## Gallus gallus FRZB Frizzled-related protein 1 [F1N884]

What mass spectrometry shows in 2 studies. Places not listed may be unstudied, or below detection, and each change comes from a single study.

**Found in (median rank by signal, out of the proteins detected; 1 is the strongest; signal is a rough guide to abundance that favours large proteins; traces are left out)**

* egg vitelline membrane	no. 54 of 120 (1 study)

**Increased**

* day 15 vs day 1 of chondrogenic culture [chondrogenic micromass cultures from chicken embryonic limb bud chondroprogenitor cells]: 1.8-fold (n=3)
* day 6 vs day 1 of chondrogenic culture [chondrogenic micromass cultures from chicken embryonic limb bud chondroprogenitor cells]: 3.2-fold (n=3)

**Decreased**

* 28 days storage at 20°C vs freshly laid [vitelline membrane of eggs from laying hens]: 7.8-fold (n=4)